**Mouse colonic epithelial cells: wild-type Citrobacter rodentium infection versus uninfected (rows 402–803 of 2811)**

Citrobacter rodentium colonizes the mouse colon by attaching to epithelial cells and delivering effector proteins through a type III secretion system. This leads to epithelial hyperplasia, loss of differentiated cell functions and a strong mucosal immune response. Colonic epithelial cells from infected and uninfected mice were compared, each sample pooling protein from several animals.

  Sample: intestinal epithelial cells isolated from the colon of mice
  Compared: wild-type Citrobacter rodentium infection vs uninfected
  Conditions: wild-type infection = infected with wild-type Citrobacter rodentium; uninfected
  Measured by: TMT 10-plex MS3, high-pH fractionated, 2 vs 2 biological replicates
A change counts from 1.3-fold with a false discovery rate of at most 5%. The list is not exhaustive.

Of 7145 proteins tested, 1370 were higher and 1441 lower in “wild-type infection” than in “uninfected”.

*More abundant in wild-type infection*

| gene | factor | q |
| --- | --- | --- |
| Ncapg | 2.1x | 0.003 |
| Cd38 | 2.1x | 0.002 |
| Gtpbp4 | 2.1x | 0.001 |
| Baz1a | 2.1x | 0.001 |
| Rcl1 | 2.1x | 0.001 |
| Bysl | 2x | 0.002 |
| Irgm2 | 2x | 0.005 |
| Gnl2 | 2x | 0.0009 |
| Scaf11 | 2x | 0.0008 |
| Pqbp1 | 2x | 0.003 |
| Uhrf1 | 2x | 0.001 |
| Ube2srt | 2x | 0.0009 |
| Pum3 | 2x | 0.002 |
| Nom1 | 2x | 0.002 |
| Nsrp1 | 2x | 0.0009 |
| Ddx31 | 2x | 0.0009 |
| Prrc2c | 2x | 0.001 |
| Suv39h1 | 2x | 0.0009 |
| Nsa2 | 2x | 0.001 |
| Rps19bp1 | 2x | 0.0009 |
| Nol11 | 2x | 0.001 |
| Rpl7l1 | 2x | 0.001 |
| Ddx56 | 2x | 0.001 |
| Tcf12 | 2x | 0.001 |
| Sbno2 | 2x | 0.003 |
| Hmgcr | 2x | 0.0008 |
| Epx | 2x | 0.01 |
| Rif1 | 2x | 0.001 |
| Tapbp | 2x | 0.004 |
| Ttf2 | 2x | 0.004 |
| Zfp106 | 2x | 0.001 |
| Abca12 | 2x | 0.002 |
| Polr1b | 2x | 0.002 |
| Nip7 | 2x | 0.004 |
| Pphln1 | 2x | 0.002 |
| Bop1 | 2x | 0.002 |
| Ckap4 | 2x | 0.001 |
| Jarid2 | 2x | 0.001 |
| Stmn1 | 2x | 0.003 |
| Imp4 | 2x | 0.001 |
| Chaf1a | 2x | 0.001 |
| Nfkbiz | 1.9x | 0.003 |
| Rpf1 | 1.9x | 0.002 |
| Nrbf2 | 1.9x | 0.0008 |
| Rrp7a | 1.9x | 0.002 |
| Ldlr | 1.9x | 0.0009 |
| Rfx5 | 1.9x | 0.002 |
| Nkrf | 1.9x | 0.002 |
| Ncapd2 | 1.9x | 0.003 |
| Mrto4 | 1.9x | 0.003 |
| Wdr3 | 1.9x | 0.001 |
| Alyref | 1.9x | 0.001 |
| Ireb2 | 1.9x | 0.003 |
| Plod3 | 1.9x | 0.006 |
| Ddx21 | 1.9x | 0.001 |
| Creld2 | 1.9x | 0.002 |
| Hnrnpab | 1.9x | 0.004 |
| Ccdc86 | 1.9x | 0.0009 |
| Cd44 | 1.9x | 0.0008 |
| Nufip2 | 1.9x | 0.0008 |
| Bcl3 | 1.9x | 0.03 |
| Pym1 | 1.9x | 0.006 |
| Brix1 | 1.9x | 0.002 |
| Mcub | 1.9x | 0.0009 |
| Pbxip1 | 1.9x | 0.003 |
| Irgm1 | 1.9x | 0.004 |
| Smc4 | 1.9x | 0.003 |
| Ezh2 | 1.9x | 0.002 |
| Hnrnpdl | 1.9x | 0.003 |
| Ldah | 1.9x | 0.002 |
| Mak16 | 1.9x | 0.002 |
| Apoa1 | 1.9x | 0.0009 |
| Utp3 | 1.9x | 0.0009 |
| Pagr1a | 1.9x | 0.005 |
| Armcx3 | 1.9x | 0.002 |
| Aatf | 1.9x | 0.002 |
| Cyp2j6 | 1.9x | 0.002 |
| Urb1 | 1.9x | 0.002 |
| Wbp11 | 1.9x | 0.003 |
| Ccdc137 | 1.9x | 0.0008 |
| Bach1 | 1.9x | 0.003 |
| Gbp10 | 1.9x | 0.008 |
| Sde2 | 1.9x | 0.002 |
| Smndc1 | 1.9x | 0.003 |
| Ss18 | 1.9x | 0.002 |
| Slfn9 | 1.9x | 0.0009 |
| Stom | 1.9x | 0.0009 |
| Ak4 | 1.9x | 0.002 |
| Lsg1 | 1.9x | 0.001 |
| Imp3 | 1.9x | 0.001 |
| Kif20a | 1.9x | 0.0009 |
| H2-Aa | 1.9x | 0.03 |
| Ddx10 | 1.9x | 0.001 |
| Phf23 | 1.9x | 0.003 |
| H2-T23 | 1.9x | 0.005 |
| Prr12 | 1.8x | 0.003 |
| Elovl1 | 1.8x | 0.0009 |
| Utp18 | 1.8x | 0.001 |
| Apoa2 | 1.8x | 0.002 |
| Fam193b | 1.8x | 0.002 |
| Wdr43 | 1.8x | 0.002 |
| Eral1 | 1.8x | 0.001 |
| Mid1ip1 | 1.8x | 0.003 |
| Cebpg | 1.8x | 0.001 |
| Fut2 | 1.8x | 0.0009 |
| Srsf5 | 1.8x | 0.003 |
| Lzts3 | 1.8x | 0.002 |
| Rrp9 | 1.8x | 0.002 |
| B2m | 1.8x | 0.005 |
| Slc49a4 | 1.8x | 0.004 |
| Nusap1 | 1.8x | 0.0008 |
| Nucb2 | 1.8x | 0.001 |
| Nol6 | 1.8x | 0.002 |
| Tnrc6b | 1.8x | 0.002 |
| Foxk2 | 1.8x | 0.002 |
| Srek1ip1 | 1.8x | 0.0009 |
| Cit | 1.8x | 0.001 |
| Abt1 | 1.8x | 0.001 |
| Celsr1 | 1.8x | 0.004 |
| Rpf2 | 1.8x | 0.003 |
| Q91Z58 | 1.8x | 0.003 |
| Proz | 1.8x | 0.007 |
| Wdr12 | 1.8x | 0.0009 |
| Snrnp27 | 1.8x | 0.003 |
| Vma12 | 1.8x | 0.001 |
| Dhx37 | 1.8x | 0.003 |
| Lpo | 1.8x | 0.0008 |
| Ccdc9 | 1.8x | 0.003 |
| Lpcat4 | 1.8x | 0.002 |
| Nat10 | 1.8x | 0.001 |
| Cetn3 | 1.8x | 0.001 |
| Morf4l2 | 1.8x | 0.0008 |
| Ubl4a | 1.8x | 0.001 |
| Utp4 | 1.8x | 0.001 |
| Npat | 1.8x | 0.0008 |
| Smc2 | 1.8x | 0.004 |
| Gbp3 | 1.8x | 0.02 |
| Cep43 | 1.8x | 0.001 |
| Nob1 | 1.8x | 0.002 |
| Parp14 | 1.8x | 0.005 |
| Cirbp | 1.8x | 0.007 |
| Mdc1 | 1.8x | 0.001 |
| Kpna2 | 1.8x | 0.0008 |
| Dhdds | 1.8x | 0.0009 |
| Cenpc | 1.8x | 0.003 |
| Gins3 | 1.8x | 0.002 |
| Prg2 | 1.8x | 0.005 |
| Tcof1 | 1.8x | 0.0008 |
| Tent4b | 1.8x | 0.0009 |
| Sdhaf2 | 1.8x | 0.003 |
| Kank1 | 1.8x | 0.002 |
| Nsd2 | 1.8x | 0.0009 |
| Tapbpl | 1.8x | 0.002 |
| Haus1 | 1.8x | 0.003 |
| Fastkd5 | 1.8x | 0.003 |
| Max | 1.8x | 0.003 |
| Casp4 | 1.8x | 0.01 |
| Rnf115 | 1.8x | 0.001 |
| Noxa1 | 1.8x | 0.002 |
| Mphosph6 | 1.8x | 0.002 |
| Fndc3b | 1.7x | 0.0008 |
| Ccser2 | 1.7x | 0.002 |
| Lrrc59 | 1.7x | 0.0008 |
| Nde1 | 1.7x | 0.001 |
| Snrpc | 1.7x | 0.003 |
| Utp25 | 1.7x | 0.004 |
| Nvl | 1.7x | 0.002 |
| Akap1 | 1.7x | 0.002 |
| Irf8 | 1.7x | 0.007 |
| Lig1 | 1.7x | 0.003 |
| Nab1 | 1.7x | 0.002 |
| Ceacam10 | 1.7x | 0.006 |
| Snw1 | 1.7x | 0.001 |
| Elovl7 | 1.7x | 0.004 |
| Nsd1 | 1.7x | 0.002 |
| Srsf2 | 1.7x | 0.005 |
| Spen | 1.7x | 0.0008 |
| Manf | 1.7x | 0.002 |
| Nepro | 1.7x | 0.002 |
| Mecom | 1.7x | 0.0008 |
| Edf1 | 1.7x | 0.002 |
| Bud13 | 1.7x | 0.0008 |
| Nol8 | 1.7x | 0.0009 |
| Qser1 | 1.7x | 0.0008 |
| Utp15 | 1.7x | 0.001 |
| Gng2 | 1.7x | 0.009 |
| Tet3 | 1.7x | 0.002 |
| Trir | 1.7x | 0.002 |
| Tbl3 | 1.7x | 0.001 |
| Gpatch11 | 1.7x | 0.0008 |
| Spata13 | 1.7x | 0.004 |
| Pcm1 | 1.7x | 0.002 |
| Safb | 1.7x | 0.005 |
| Syf2 | 1.7x | 0.002 |
| Cep350 | 1.7x | 0.003 |
| Spty2d1 | 1.7x | 0.0008 |
| Abcf2 | 1.7x | 0.002 |
| Hs6st1 | 1.7x | 0.004 |
| Colgalt1 | 1.7x | 0.006 |
| Wbp4 | 1.7x | 0.002 |

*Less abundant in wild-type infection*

| gene name | factor | q |
| --- | --- | --- |
| Sts | 2x | 0.0009 |
| Cryl1 | 2x | 0.0009 |
| Serpinb6a | 2x | 0.0008 |
| Eno2 | 2x | 0.0008 |
| Dmpk | 2x | 0.0008 |
| Glrx | 2x | 0.002 |
| Gdi1 | 2x | 0.0008 |
| Fn3krp | 2x | 0.0009 |
| Enoph1 | 2x | 0.001 |
| Blvrb | 2x | 0.002 |
| Vcl | 2x | 0.0009 |
| Tspan33 | 2x | 0.001 |
| Chp2 | 2x | 0.0008 |
| Bcam | 2x | 0.0008 |
| Rras | 2x | 0.0008 |
| Stk17b | 2x | 0.002 |
| Nek3 | 2x | 0.0008 |
| Card19 | 2x | 0.002 |
| Qdpr | 2x | 0.0008 |
| Scrn2 | 2x | 0.0009 |
| Rims1 | 2x | 0.0008 |
| Wdr45b | 2x | 0.0008 |
| Alms1 | 2x | 0.01 |
| Igkv12-44 | 2x | 0.001 |
| Cd9 | 2x | 0.003 |
| Cndp2 | 2x | 0.002 |
| Ctse | 2x | 0.002 |
| Clec3b | 2x | 0.0009 |
| Macrod1 | 2x | 0.001 |
| Flna | 2x | 0.0009 |
| Serpina3n | 2x | 0.0008 |
| Fhit | 2x | 0.001 |
| Cryz | 2x | 0.002 |
| Ppcdc | 2x | 0.0008 |
| Clybl | 2x | 0.0008 |
| Tppp | 2x | 0.004 |
| Cyp27a1 | 2x | 0.004 |
| Iah1 | 2x | 0.001 |
| Nmnat3 | 2x | 0.002 |
| Cygb | 2x | 0.0008 |
| Asl | 2x | 0.002 |
| Pdp2 | 2x | 0.002 |
| Gstm4 | 2x | 0.0008 |
| Acyp1 | 2x | 0.0009 |
| Plcl1 | 2x | 0.0008 |
| Ak1 | 2x | 0.001 |
| Zg16 | 2x | 0.004 |
| Tesk2 | 2x | 0.0008 |
| Parva | 2x | 0.001 |
| Spon2 | 2x | 0.0009 |
| Prdx5 | 2x | 0.0009 |
| Sod3 | 1.9x | 0.0008 |
| Nid2 | 1.9x | 0.002 |
| Sardh | 1.9x | 0.0008 |
| Capn2 | 1.9x | 0.0009 |
| Pgp | 1.9x | 0.0008 |
| Serpina1a | 1.9x | 0.0008 |
| Tpk1 | 1.9x | 0.002 |
| Lamb2 | 1.9x | 0.002 |
| Gstp1 | 1.9x | 0.002 |
| Dclk1 | 1.9x | 0.0008 |
| Gstm3 | 1.9x | 0.0008 |
| Xylb | 1.9x | 0.0008 |
| Ctrb1 | 1.9x | 0.04 |
| Cstb | 1.9x | 0.001 |
| Sorbs1 | 1.9x | 0.0009 |
| Pfkm | 1.9x | 0.0009 |
| Eml2 | 1.9x | 0.0008 |
| Serpinb6b | 1.9x | 0.0009 |
| Ckm | 1.9x | 0.0008 |
| Sult1d1 | 1.9x | 0.001 |
| Acap2 | 1.9x | 0.0008 |
| Cdh13 | 1.9x | 0.0008 |
| Cisd3 | 1.9x | 0.001 |
| Ppm1f | 1.9x | 0.002 |
| Hao2 | 1.9x | 0.002 |
| Flnc | 1.9x | 0.0009 |
| Gabarapl1 | 1.9x | 0.0008 |
| Cep20 | 1.9x | 0.02 |
| Pura | 1.9x | 0.0008 |
| Cyp2s1 | 1.9x | 0.002 |
| Gucy1b1 | 1.9x | 0.001 |
| Tkfc | 1.9x | 0.005 |
| Thbd | 1.9x | 0.003 |
| Lrmp | 1.9x | 0.003 |
| QNG1 | 1.9x | 0.0008 |
| Pgam2 | 1.9x | 0.03 |
| Slc25a20 | 1.9x | 0.0008 |
| Shisa2 | 1.9x | 0.002 |
| Gnpda1 | 1.9x | 0.0008 |
| Ces1d | 1.9x | 0.002 |
| Plin4 | 1.9x | 0.003 |
| Thbs3 | 1.9x | 0.002 |
| Gm2a | 1.9x | 0.004 |
| Lama2 | 1.9x | 0.001 |
| Dpysl2 | 1.9x | 0.0008 |
| Efemp1 | 1.9x | 0.002 |
| Gnao1 | 1.8x | 0.001 |
| Aoc3 | 1.8x | 0.0008 |
| Adi1 | 1.8x | 0.001 |
| Ighg1 | 1.8x | 0.0008 |
| Fth1 | 1.8x | 0.002 |
| Abhd14b | 1.8x | 0.002 |
| Rbks | 1.8x | 0.0009 |
| Tgfbi | 1.8x | 0.0008 |
| Nudt16 | 1.8x | 0.0008 |
| Prph | 1.8x | 0.007 |
| Pcx | 1.8x | 0.003 |
| Ctsh | 1.8x | 0.005 |
| Sult1a1 | 1.8x | 0.002 |
| Gstt3 | 1.8x | 0.0009 |
| Nid1 | 1.8x | 0.001 |
| Ces2g | 1.8x | 0.006 |
| Rimoc1 | 1.8x | 0.0008 |
| Akr1b10 | 1.8x | 0.0008 |
| Nt5c3b | 1.8x | 0.0009 |
| Lims2 | 1.8x | 0.0008 |
| Csrp1 | 1.8x | 0.001 |
| Gpx4 | 1.8x | 0.0008 |
| Neu1 | 1.8x | 0.001 |
| Manba | 1.8x | 0.002 |
| Acadm | 1.8x | 0.002 |
| Akr1b8 | 1.8x | 0.0008 |
| Agl | 1.8x | 0.0009 |
| Mettl26 | 1.8x | 0.0008 |
| Mep1a | 1.8x | 0.001 |
| Calb2 | 1.8x | 0.0009 |
| Pcbd1 | 1.8x | 0.0008 |
| Dcun1d2 | 1.8x | 0.002 |
| Adprs | 1.8x | 0.0009 |
| Cd109 | 1.8x | 0.001 |
| Capns1 | 1.8x | 0.0008 |
| Fdxr | 1.8x | 0.0009 |
| S100a6 | 1.8x | 0.003 |
| Tmem143 | 1.8x | 0.0009 |
| Akr1a1 | 1.8x | 0.001 |
| Ppp1r14a | 1.8x | 0.0008 |
| Pls3 | 1.8x | 0.0008 |
| Amdhd2 | 1.8x | 0.002 |
| Tpmt | 1.8x | 0.0008 |
| Fech | 1.8x | 0.002 |
| Fer1l6 | 1.8x | 0.0008 |
| Prdx2 | 1.8x | 0.001 |
| Dmac2l | 1.8x | 0.005 |
| Aldh1a3 | 1.8x | 0.003 |
| Nhlrc2 | 1.8x | 0.0008 |
| Lgals1 | 1.8x | 0.0009 |
| Sord | 1.8x | 0.001 |
| Ywhab | 1.8x | 0.002 |
| Galk2 | 1.8x | 0.0008 |
| Anxa9 | 1.8x | 0.002 |
| Nqo2 | 1.8x | 0.001 |
| Cpa3 | 1.8x | 0.002 |
| Epb41l1 | 1.8x | 0.001 |
| Fahd2a | 1.8x | 0.001 |
| Park7 | 1.8x | 0.001 |
| Septin8 | 1.8x | 0.0008 |
| Nudt4 | 1.8x | 0.002 |
| Cryzl2 | 1.8x | 0.0008 |
| Kctd12 | 1.8x | 0.001 |
| Purb | 1.8x | 0.0008 |
| Ybx2 | 1.8x | 0.003 |
| Hspb6 | 1.8x | 0.002 |
| Cth | 1.8x | 0.002 |
| Acss2 | 1.8x | 0.001 |
| Septin6 | 1.8x | 0.004 |
| Ggps1 | 1.8x | 0.0008 |
| Tnc | 1.8x | 0.0009 |
| Gpd1 | 1.8x | 0.0008 |
| Cda | 1.8x | 0.0009 |
| Pdlim4 | 1.8x | 0.002 |
| Pcca | 1.8x | 0.001 |
| Prkcd | 1.8x | 0.002 |
| Hpgd | 1.8x | 0.002 |
| Pyroxd2 | 1.8x | 0.006 |
| Cab39l | 1.8x | 0.0008 |
| Slc4a1 | 1.8x | 0.006 |
| Serpinb1a | 1.8x | 0.0009 |
| Lgals3 | 1.8x | 0.002 |
| Nat2 | 1.8x | 0.0009 |
| Susd2 | 1.8x | 0.006 |
| Olfml3 | 1.8x | 0.004 |
| Alox5 | 1.8x | 0.01 |
| Spon1 | 1.8x | 0.0009 |
| Dmtn | 1.8x | 0.003 |
| Mif4gd | 1.8x | 0.0008 |
| Dcps | 1.8x | 0.002 |
| Col6a1 | 1.8x | 0.002 |
| Mapre3 | 1.8x | 0.002 |
| Adsl | 1.8x | 0.0009 |
| Sirt5 | 1.8x | 0.0008 |
| Acad10 | 1.8x | 0.001 |
| Serpina1b | 1.8x | 0.001 |
| Ggact | 1.7x | 0.001 |
| Lcmt1 | 1.7x | 0.0009 |
| Pdlim3 | 1.7x | 0.0009 |
| Qtrt2 | 1.7x | 0.002 |
| Aldh1a1 | 1.7x | 0.001 |
| Pla2g15 | 1.7x | 0.0008 |
| Pccb | 1.7x | 0.002 |
| Maoa | 1.7x | 0.0008 |
| Akr1c13 | 1.7x | 0.0008 |